## Mouse liver after three weeks at 5 °C versus thermoneutral 30 °C housing

Male C57BL/6J mice were housed alone for three weeks either in the cold (5 °C) or at thermoneutrality (30 °C), the temperature at which mice spend no extra energy on keeping warm. Whole liver was then analysed by label-free proteomics. Chronic cold drives brown fat to burn fuel for heat, which raises whole-body energy demand and food intake, and the liver is thought to respond by changing how it makes and uses glucose and fat.

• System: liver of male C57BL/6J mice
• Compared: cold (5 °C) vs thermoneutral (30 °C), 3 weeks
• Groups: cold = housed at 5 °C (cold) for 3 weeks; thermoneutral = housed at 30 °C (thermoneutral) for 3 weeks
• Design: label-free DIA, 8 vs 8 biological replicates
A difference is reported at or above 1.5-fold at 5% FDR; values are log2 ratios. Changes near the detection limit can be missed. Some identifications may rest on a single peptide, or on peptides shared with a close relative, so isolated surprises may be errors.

Of 6452 proteins tested, 119 were higher and 88 lower in “cold” than in “thermoneutral”.

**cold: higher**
Major urinary protein 17 (Mup17/Mup1/Mup2) [B5X0G2]: +2.3, 8/8 agree, q=1e-06; Acyl-coenzyme A amino acid N-acyltransferase 2 (Acnat2) [Q8BGG9]: +2.1, 8/8 agree, q=2e-05; Ammonium transporter Rh type B (Rhbg) [Q8BUX5]: +2.1, 8/8 agree, q=2e-06; Solute carrier family 22 member 7 (Slc22a7) [Q91WU2]: +2.1, 8/8 agree, q=1e-06; Transmembrane and ubiquitin-like domain-containing protein 1 (Tmub1) [Q9JMG3]: +2.1, 8/8 agree, q=0.0002; Major urinary protein 1 (Mup1/Mup2) [P11588]: +2.0, 8/8 agree, q=6e-05; 2-amino-3-carboxymuconate-6-semialdehyde decarboxylase (Acmsd) [Q8R519]: +1.9, 8/8 agree, q=2e-07; Type I iodothyronine deiodinase (Dio1) [Q61153]: +1.8, 8/8 agree, q=8e-05; D-ribitol-5-phosphate cytidylyltransferase (Crppa) [Q5RJG7]: +1.7, 7/8 agree, q=0.02.
Steroid 17-alpha-hydroxylase/17,20 lyase (Cyp17a1) [P27786]: +1.6, 8/8 agree, q=0.002; Acyl-CoA synthetase short-chain family member 3, mitochondrial (Acss3) [Q14DH7]: +1.6, 8/8 agree, q=2e-06; WAS/WASL-interacting protein family member 3 (Wipf3) [P0C7L0]: +1.5, 8/8 agree, q=6e-05; Phosphoenolpyruvate carboxykinase [GTP], mitochondrial (Pck2/Pck1) [Q8BH04]: +1.5, 8/8 agree, q=4e-06; Cytochrome P450 7B1 (Cyp7b1) [Q60991]: +1.5, 8/8 agree, q=0.002; Phosphoenolpyruvate carboxykinase, cytosolic [GTP] (Pck1) [Q9Z2V4]: +1.4, 8/8 agree, q=5e-05; Protein phosphatase PTC7 homolog (Pptc7) [Q6NVE9]: +1.4, 8/8 agree, q=2e-05; Major urinary protein 2 (Mup2) [P11589]: +1.4, 8/8 agree, q=3e-05; Ornithine aminotransferase, mitochondrial (Oat) [P29758]: +1.3, 8/8 agree, q=8e-05.
Glycerophosphocholine phosphodiesterase GPCPD1 (Gpcpd1) [Q8C0L9]: +1.3, 8/8 agree, q=2e-06; Metallothionein-1 (Mt1) [P02802]: +1.3, 7/8 agree, q=0.03; Acylcarnitine hydrolase (Ces2c) [Q91WG0]: +1.2, 8/8 agree, q=0.0006; Nicotinamide N-methyltransferase (Nnmt) [O55239]: +1.2, 8/8 agree, q=0.0001; Ladinin-1 (Lad1) [P57016]: +1.2, 8/8 agree, q=3e-05; ATP-binding cassette sub-family B member 5 (Abcb5/Abcb4) [B5X0E4]: +1.2, 8/8 agree, q=0.002; Uridine phosphorylase 2 (Upp2) [Q8CGR7]: +1.2, 8/8 agree, q=3e-05; TSC22 domain family protein 1 (Tsc22d1) [P62500]: +1.2, 8/8 agree, q=0.0001; Betaine--homocysteine S-methyltransferase 1 (Bhmt/Bhmt2) [O35490]: +1.1, 8/8 agree, q=9e-06.
GTP cyclohydrolase 1 (Gch1) [Q05915]: +1.1, 8/8 agree, q=1e-08; Adiponectin receptor protein 2 (Adipor2) [Q8BQS5]: +1.1, 8/8 agree, q=0.003; Tubulin polyglutamylase TTLL11 (Ttll11) [A4Q9F4]: +1.1, 6/6 agree, q=0.02; P2R1A-PPP2R2A-interacting phosphatase regulator 1 (Pabir1) [Q9DB52]: +1.0, 8/8 agree, q=0.009; Phospholipid scramblase 2 (Plscr2) [Q9DCW2]: +1.0, 8/8 agree, q=0.0002; Insulin-like growth factor-binding protein 4 (Igfbp4) [P47879]: +1.0, 8/8 agree, q=3e-05; 5-aminolevulinate synthase, non-specific, mitochondrial (Alas1) [Q8VC19]: +1.0, 8/8 agree, q=0.003; 24-hydroxycholesterol 7-alpha-hydroxylase (Cyp39a1) [Q9JKJ9]: +1.0, 8/8 agree, q=0.0001; Selenium-binding protein 2 (Selenbp2) [Q63836]: +1.0, 8/8 agree, q=0.03.
Small cell adhesion glycoprotein (Smagp) [Q99KC7]: +0.9, 7/7 agree, q=9e-05; Apolipoprotein C-II (Apoc2) [Q05020]: +0.9, 7/8 agree, q=0.001; Acyl-coenzyme A thioesterase 11 (Acot11) [Q8VHQ9]: +0.9, 8/8 agree, q=0.0002; GDNF family receptor alpha-1 (Gfra1) [P97785]: +0.9, 8/8 agree, q=2e-05; Trafficking kinesin-binding protein 1 (Trak1) [Q6PD31]: +0.9, 6/6 agree, q=0.004; Syndecan-4 (Sdc4) [O35988]: +0.9, 8/8 agree, q=5e-05; Cystathionine gamma-lyase (Cth) [Q8VCN5]: +0.9, 8/8 agree, q=3e-06; Glutamyl-tRNA(Gln) amidotransferase subunit C, mitochondrial (Gatc) [Q8CBY0]: +0.9, 8/8 agree, q=0.0007; Cytochrome c oxidase assembly factor 5 (Coa5) [Q99M07]: +0.9, 8/8 agree, q=0.0008.
Isocitrate dehydrogenase [NAD] subunit alpha, mitochondrial (Idh3a) [Q9D6R2]: +0.9, 8/8 agree, q=8e-06; S-methylmethionine--homocysteine S-methyltransferase BHMT2 (Bhmt2) [Q91WS4]: +0.8, 8/8 agree, q=0.0009; Excitatory amino acid transporter 2 (Slc1a2) [P43006]: +0.8, 8/8 agree, q=0.0004; Protein FAM107B (Fam107b) [Q3TGF2]: +0.8, 8/8 agree, q=0.0003; Insulin-like growth factor-binding protein 2 (Igfbp2) [P47877]: +0.8, 8/8 agree, q=0.0002; Homeodomain-only protein (Hopx) [Q8R1H0]: +0.8, 8/8 agree, q=0.001; Large ribosomal subunit protein mL42 (Mrpl42) [Q9CPV3]: +0.8, 8/8 agree, q=0.0003; Rho guanine nucleotide exchange factor 5 (Arhgef5) [E9Q7D5]: +0.8, 7/7 agree, q=0.001; Monocarboxylate transporter 10 (Slc16a10) [Q3U9N9]: +0.8, 8/8 agree, q=5e-06.
Mitochondrial assembly of ribosomal large subunit protein 1 (Malsu1) [Q9CWV0]: +0.8, 8/8 agree, q=0.01; Nectin-2 (Nectin2) [P32507]: +0.8, 8/8 agree, q=5e-05; Aspartate aminotransferase, cytoplasmic (Got1) [P05201]: +0.8, 8/8 agree, q=0.0001; Gap junction beta-2 protein (Gjb2) [Q00977]: +0.8, 6/6 agree, q=0.02; ERBB receptor feedback inhibitor 1 (Errfi1) [Q99JZ7]: +0.8, 8/8 agree, q=9e-05; Low-density lipoprotein receptor (Ldlr) [P35951]: +0.8, 8/8 agree, q=5e-05; Perilipin-5 (Plin5) [Q8BVZ1]: +0.8, 8/8 agree, q=0.0001; Cytochrome P450 4A14 (Cyp4a14) [O35728]: +0.8, 7/8 agree, q=0.02; Protein rogdi homolog (Rogdi) [Q3TDK6]: +0.8, 8/8 agree, q=0.0007.
CCAAT/enhancer-binding protein beta (Cebpb) [P28033]: +0.8, 8/8 agree, q=0.0003; Cytochrome P450 4A10 (Cyp4a10) [O88833]: +0.7, 7/8 agree, q=0.001; Transcription initiation factor TFIID subunit 10 (Taf10) [Q8K0H5]: +0.7, 6/7 agree, q=0.05; Fatty acid-binding protein, adipocyte (Fabp4) [P04117]: +0.7, 8/8 agree, q=0.001; Cadherin-1 (Cdh1) [P09803]: +0.7, 8/8 agree, q=0.0001; Myoglobin (Mb) [P04247]: +0.7, 8/8 agree, q=0.04; Leucine-rich repeat flightless-interacting protein 2 (Lrrfip2) [Q91WK0]: +0.7, 8/8 agree, q=0.0004; Large ribosomal subunit protein mL64 (Gadd45gip1) [Q9CR59]: +0.7, 8/8 agree, q=0.0002; Phospholemman (Fxyd1) [Q9Z239]: +0.7, 8/8 agree, q=0.002.
Phosphatidate phosphatase LPIN1 (Lpin1) [Q91ZP3]: +0.7, 8/8 agree, q=0.002; Large ribosomal subunit protein mL41 (Mrpl41) [Q9CQN7]: +0.7, 8/8 agree, q=0.0004; Leukemia inhibitory factor receptor (Lifr) [P42703]: +0.7, 8/8 agree, q=3e-05; Ribosomal protein eL22-like 1 (Rpl22l1) [Q9D7S7]: +0.7, 8/8 agree, q=0.002; Monoacylglycerol lipase ABHD6 (Abhd6) [Q8R2Y0]: +0.7, 8/8 agree, q=2e-05; Apolipoprotein C-III (Apoc3) [P33622]: +0.7, 7/8 agree, q=0.003; Iron-sulfur cluster co-chaperone protein HscB (Hscb) [Q8K3A0]: +0.7, 8/8 agree, q=0.0003; Synemin (Synm) [Q70IV5]: +0.7, 4/4 agree, q=0.03; SID1 transmembrane family member 2 (Sidt2) [Q8CIF6]: +0.7, 8/8 agree, q=0.0005.
2-oxo-4-hydroxy-4-carboxy-5-ureidoimidazoline decarboxylase (Urad) [Q283N4]: +0.7, 8/8 agree, q=0.0008; Myocyte-specific enhancer factor 2D (Mef2d) [Q63943]: +0.7, 6/6 agree, q=0.04; Cytochrome c oxidase copper chaperone (Cox17) [P56394]: +0.7, 8/8 agree, q=0.01; TP53-regulated inhibitor of apoptosis 1 (Triap1) [Q9D8Z2]: +0.7, 8/8 agree, q=0.001; UDP-glucuronosyltransferase 1A9 (Ugt1a9) [Q62452]: +0.7, 8/8 agree, q=0.003; Formin-binding protein 4 (Fnbp4) [Q6ZQ03]: +0.7, 8/8 agree, q=0.02; Coiled-coil domain-containing protein 124 (Ccdc124) [Q9D8X2]: +0.7, 8/8 agree, q=0.0003; Cytochrome b-c1 complex subunit 6, mitochondrial (Uqcrh) [P99028]: +0.7, 8/8 agree, q=0.0001; Solute carrier family 25 member 45 (Slc25a45) [Q8CFJ7]: +0.7, 8/8 agree, q=3e-05.
Phosphatidylcholine translocator ABCB4 (Abcb4) [P21440]: +0.6, 8/8 agree, q=3e-06; Anamorsin (Ciapin1) [Q8WTY4]: +0.6, 8/8 agree, q=0.0004; Mitochondrial intermembrane space import and assembly protein 40 (Chchd4) [Q8VEA4]: +0.6, 8/8 agree, q=0.003; Succinate dehydrogenase assembly factor 4, mitochondrial (Sdhaf4) [Q8BTE0]: +0.6, 8/8 agree, q=0.02; Inositol-tetrakisphosphate 1-kinase (Itpk1) [Q8BYN3]: +0.6, 7/7 agree, q=0.002; NADH dehydrogenase [ubiquinone] flavoprotein 3, mitochondrial (Ndufv3) [Q8BK30]: +0.6, 8/8 agree, q=0.0002; Large ribosomal subunit protein mL40 (Mrpl40) [Q9Z2Q5]: +0.6, 8/8 agree, q=0.0008; RNA-binding protein with multiple splicing (Rbpms) [Q9WVB0]: +0.6, 8/8 agree, q=5e-05; Scavenger receptor cysteine-rich type 1 protein M130 (Cd163) [Q2VLH6]: +0.6, 8/8 agree, q=0.002.
Cytochrome c oxidase assembly factor 6 homolog (Coa6) [Q8BGD8]: +0.6, 8/8 agree, q=0.001; Mitochondrial proton/calcium exchanger protein (Letm1) [Q9Z2I0]: +0.6, 8/8 agree, q=2e-07; Phospholipid transfer protein C2CD2L (C2cd2l) [Q80X80]: +0.6, 8/8 agree, q=7e-05; Syndecan-1 (Sdc1) [P18828]: +0.6, 8/8 agree, q=0.007; CD82 antigen (Cd82) [P40237]: +0.6, 8/8 agree, q=0.001; Endothelial differentiation-related factor 1 (Edf1) [Q9JMG1]: +0.6, 8/8 agree, q=0.0003; Ras-related protein Rab-19 (Rab19) [P35294]: +0.6, 8/8 agree, q=0.01; G patch domain-containing protein 8 (Gpatch8) [A2A6A1]: +0.6, 8/8 agree, q=0.006; Immunoglobulin heavy constant gamma 2B (Ighg2b) [P01867]: +0.6, 8/8 agree, q=0.02.
Sulfotransferase 1 family member D1 (Sult1d1) [Q3UZZ6]: +0.6, 8/8 agree, q=0.0002; Alpha-ketoglutarate dehydrogenase component 4 (Kgd4) [Q9CQX8]: +0.6, 8/8 agree, q=0.0008; NADH dehydrogenase [ubiquinone] iron-sulfur protein 6, mitochondrial (Ndufs6) [P52503]: +0.6, 8/8 agree, q=0.0005; Large ribosomal subunit protein mL50 (Mrpl50) [Q8VDT9]: +0.6, 8/8 agree, q=0.002; COX assembly mitochondrial protein 2 homolog (Cmc2) [Q8K199]: +0.6, 8/8 agree, q=0.0007; Apolipoprotein C-IV (Apoc4) [Q61268]: +0.6, 8/8 agree, q=0.0002; Large ribosomal subunit protein mL54 (Mrpl54) [Q9CPW3]: +0.6, 8/8 agree, q=0.005; Protein ARK2N (Ark2n) [Q8BH50]: +0.6, 8/8 agree, q=0.02; Isocitrate dehydrogenase [NAD] subunit gamma 1, mitochondrial (Idh3g) [P70404]: +0.6, 8/8 agree, q=0.0002.
Complex III assembly factor LYRM7 (Lyrm7) [Q9DA03]: +0.6, 8/8 agree, q=0.003.

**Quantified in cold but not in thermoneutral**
Eukaryotic translation initiation factor 4E-binding protein 3 (Eif4ebp3) [Q80VV3]: 7/8 replicates.

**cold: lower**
Fatty acid-binding protein 5 (Fabp5) [Q05816]: -2.6, 8/8 agree, q=2e-09; Acyl-CoA desaturase 1 (Scd1) [P13516]: -2.4, 8/8 agree, q=2e-08; Cysteine sulfinic acid decarboxylase (Csad) [Q9DBE0]: -1.9, 8/8 agree, q=5e-07; Acyl-coenzyme A thioesterase 3 (Acot3) [Q9QYR7]: -1.7, 7/7 agree, q=0.002; Murinoglobulin-2 (Mug2) [P28666]: -1.6, 8/8 agree, q=2e-09; Aquaporin-8 (Aqp8) [P56404]: -1.5, 8/8 agree, q=9e-06; Carbonic anhydrase 3 (Ca3) [P16015]: -1.4, 8/8 agree, q=3e-06; Vitamin K-dependent protein C (Proc) [P33587]: -1.4, 8/8 agree, q=3e-08; Vitamin K-dependent gamma-carboxylase (Ggcx) [Q9QYC7]: -1.3, 8/8 agree, q=7e-07; Very long chain fatty acid elongase 5 (Elovl5) [Q8BHI7]: -1.3, 8/8 agree, q=2e-07; Pyruvate kinase PKLR (Pklr) [P53657]: -1.3, 8/8 agree, q=5e-05.
Pyruvate kinase PKM (Pkm/Pklr) [P52480]: -1.3, 8/8 agree, q=0.0001; Dehydrogenase/reductase SDR family member 6 (Bdh2) [Q8JZV9]: -1.2, 8/8 agree, q=2e-05; H/ACA ribonucleoprotein complex subunit 3 (Nop10) [Q9CQS2]: -1.2, 7/7 agree, q=0.009; ATP-citrate synthase (Acly) [Q91V92]: -1.2, 8/8 agree, q=8e-06; Emopamil-binding protein-like (Ebpl) [Q9D0P0]: -1.1, 8/8 agree, q=7e-05; Sterol O-acyltransferase 2 (Soat2) [O88908]: -1.1, 8/8 agree, q=8e-08; Programmed cell death protein 4 (Pdcd4) [Q61823]: -1.0, 8/8 agree, q=8e-05; Carboxylesterase 1D (Ces1d) [Q8VCT4]: -1.0, 8/8 agree, q=1e-07; Phospholipid transfer protein (Pltp) [P55065]: -1.0, 6/6 agree, q=0.004; Inositol 1,4,5-trisphosphate-gated calcium channel ITPR3 (Itpr3/Itpr2) [P70227]: -1.0, 6/6 agree, q=0.007; Beta-ureidopropionase (Upb1) [Q8VC97]: -1.0, 8/8 agree, q=8e-05.
Cytochrome P450 4A12A (Cyp4a12a) [Q91WL5]: -1.0, 8/8 agree, q=0.0001; Rho GTPase-activating protein 21 (Arhgap21) [Q6DFV3]: -1.0, 4/4 agree, q=0.01; Glutamate--cysteine ligase catalytic subunit (Gclc) [P97494]: -0.9, 8/8 agree, q=4e-07; 85/88 kDa calcium-independent phospholipase A2 (Pla2g6) [P97819]: -0.9, 8/8 agree, q=0.001; Major vault protein (Mvp) [Q9EQK5]: -0.9, 8/8 agree, q=8e-07; 1-phosphatidylinositol 3-phosphate 5-kinase (Pikfyve) [Q9Z1T6]: -0.9, 4/4 agree, q=0.009; tRNA (cytosine(72)-C(5))-methyltransferase NSUN6 (Nsun6) [Q7TS68]: -0.9, 4/4 agree, q=0.04; Glutathione S-transferase Mu 6 (Gstm6/Gstm1/Gstm2/…) [O35660]: -0.8, 8/8 agree, q=0.0005; Indolethylamine N-methyltransferase (Inmt) [P40936]: -0.8, 8/8 agree, q=3e-05; Glutathione S-transferase Mu 1 (Gstm1) [P10649]: -0.8, 8/8 agree, q=7e-05; Desmoplakin (Dsp) [E9Q557]: -0.8, 8/8 agree, q=2e-05.
Glutathione S-transferase 3, mitochondrial (Mgst3) [Q9CPU4]: -0.8, 8/8 agree, q=0.003; 3-ketoacyl-CoA thiolase B, peroxisomal (Acaa1b/Acaa1a) [Q8VCH0]: -0.8, 8/8 agree, q=0.002; N-acetyltransferase 8 (Nat8) [Q9JIY7]: -0.8, 8/8 agree, q=0.006; Glucose-6-phosphate 1-dehydrogenase X (G6pdx) [Q00612]: -0.8, 8/8 agree, q=5e-05; T-cell-specific guanine nucleotide triphosphate-binding protein 2 (Tgtp2/Tgtp1) [Q3T9E4]: -0.8, 2/2 agree, q=0.04; Vitamin K-dependent protein S (Pros1) [Q08761]: -0.8, 8/8 agree, q=5e-05; Pregnancy zone protein (Pzp) [Q61838]: -0.8, 8/8 agree, q=1e-06; Fatty acid-binding protein, intestinal (Fabp2) [P55050]: -0.8, 8/8 agree, q=0.0002; H-2 class II histocompatibility antigen, A beta chain (H2-Ab1) [P14483]: -0.8, 8/8 agree, q=0.008; Fatty acid synthase (Fasn) [P19096]: -0.8, 8/8 agree, q=5e-05; Sulfotransferase 1C2 (Sult1c2) [Q9D939]: -0.8, 7/8 agree, q=0.01.
Inhibin beta C chain (Inhbc) [P55104]: -0.8, 7/8 agree, q=0.01; Prothrombin (F2) [P19221]: -0.7, 8/8 agree, q=2e-05; Carboxylesterase 1E (Ces1e/Ces1f) [Q64176]: -0.7, 8/8 agree, q=3e-05; Collagen alpha-1(XIV) chain (Col14a1) [Q80X19]: -0.7, 8/8 agree, q=0.0004; Endoplasmic reticulum metallopeptidase 1 (Ermp1) [Q3UVK0]: -0.7, 8/8 agree, q=0.0001; Polyprenal reductase (Srd5a3) [Q9WUP4]: -0.7, 4/4 agree, q=0.05; Aldehyde oxidase 2 (Aox2) [Q5SGK3]: -0.7, 7/7 agree, q=0.004; Acetoacetyl-CoA synthetase (Aacs) [Q9D2R0]: -0.7, 8/8 agree, q=4e-05; Carboxylesterase 1C (Ces1c/Ces1d) [P23953]: -0.7, 8/8 agree, q=3e-05; Galactose-1-phosphate uridylyltransferase (Galt) [Q03249]: -0.7, 8/8 agree, q=1e-05; Carboxylesterase 1F (Ces1f) [Q91WU0]: -0.7, 8/8 agree, q=4e-06.
Beta-galactoside alpha-2,6-sialyltransferase 1 (St6gal1) [Q64685]: -0.7, 7/8 agree, q=0.02; Laforin (Epm2a) [Q9WUA5]: -0.7, 8/8 agree, q=0.009; Bcl-2-related ovarian killer protein (Bok) [O35425]: -0.7, 2/2 agree, q=0.02; Very long chain fatty acid elongase 2 (Elovl2) [Q9JLJ4]: -0.7, 8/8 agree, q=0.004; 5'-AMP-activated protein kinase subunit beta-1 (Prkab1) [Q9R078]: -0.7, 8/8 agree, q=0.0003; Glycine N-acyltransferase-like protein Keg1 (Keg1) [Q9DCY0]: -0.7, 8/8 agree, q=0.0001; Dual specificity protein kinase CLK3 (Clk3) [O35492]: -0.7, 5/5 agree, q=0.05; UDP-N-acetylhexosamine pyrophosphorylase-like protein 1 (Uap1l1) [Q3TW96]: -0.7, 8/8 agree, q=0.0008; Telomerase protein component 1 (Tep1) [P97499]: -0.7, 7/7 agree, q=0.0005; Inosine-5'-monophosphate dehydrogenase 1 (Impdh1) [P50096]: -0.7, 7/7 agree, q=0.02; Cytochrome b-245 light chain (Cyba) [Q61462]: -0.7, 6/6 agree, q=0.03.
Transketolase-like protein 2 (Tktl2) [Q9D4D4]: -0.7, 8/8 agree, q=0.0005; Lathosterol oxidase (Sc5d) [O88822]: -0.7, 8/8 agree, q=0.0002; Coagulation factor X (F10) [O88947]: -0.6, 8/8 agree, q=9e-05; NADP-dependent malic enzyme (Me1) [P06801]: -0.6, 8/8 agree, q=0.0002; Uridine diphosphate glucose pyrophosphatase NUDT14 (Nudt14) [Q9D142]: -0.6, 8/8 agree, q=1e-05; Complement component C8 alpha chain (C8a) [Q8K182]: -0.6, 8/8 agree, q=5e-05; 5-aminolevulinate synthase, erythroid-specific, mitochondrial (Alas2) [P08680]: -0.6, 7/8 agree, q=0.02; C4b-binding protein (C4bpa) [P08607]: -0.6, 8/8 agree, q=7e-06; Cytochrome P450 2C39 (Cyp2c39/Cyp2c29) [P56656]: -0.6, 8/8 agree, q=0.0001; Ribonucleoside-diphosphate reductase large subunit (Rrm1) [P07742]: -0.6, 8/8 agree, q=0.002; Ethanolamine-phosphate cytidylyltransferase (Pcyt2) [Q922E4]: -0.6, 8/8 agree, q=8e-05.
Inter-alpha-trypsin inhibitor heavy chain H2 (Itih2) [Q61703]: -0.6, 8/8 agree, q=2e-05; Coagulation factor VII (F7) [P70375]: -0.6, 8/8 agree, q=0.0004; Long-chain-fatty-acid--CoA ligase 5 (Acsl5) [Q8JZR0]: -0.6, 8/8 agree, q=0.0002; 17-beta-hydroxysteroid dehydrogenase type 6 (Hsd17b6) [Q9R092]: -0.6, 8/8 agree, q=0.02; Transmembrane protein 176B (Tmem176b) [Q9R1Q6]: -0.6, 8/8 agree, q=0.008; Caspase-3 (Casp3) [P70677]: -0.6, 8/8 agree, q=2e-05; Lactoylglutathione lyase (Glo1) [Q9CPU0]: -0.6, 8/8 agree, q=5e-05; Aldehyde dehydrogenase family 16 member A1 (Aldh16a1) [Q571I9]: -0.6, 8/8 agree, q=0.0002; Septin-7 (Septin7/Septin10) [O55131]: -0.6, 8/8 agree, q=0.003; Annexin A4 (Anxa4) [P97429]: -0.6, 8/8 agree, q=3e-05; Arylacetamide deacetylase (Aadac) [Q99PG0]: -0.6, 8/8 agree, q=0.0004.

Enzymes of fat synthesis (Scd1, Acly, Elovl5) and the fatty acid-binding protein Fabp5 are lower in cold-adapted livers, as are the glycolytic pyruvate kinases. The gluconeogenic enzymes Pck1 and Pck2 are higher. Type I deiodinase (Dio1), which converts thyroxine to active thyroid hormone, is also higher.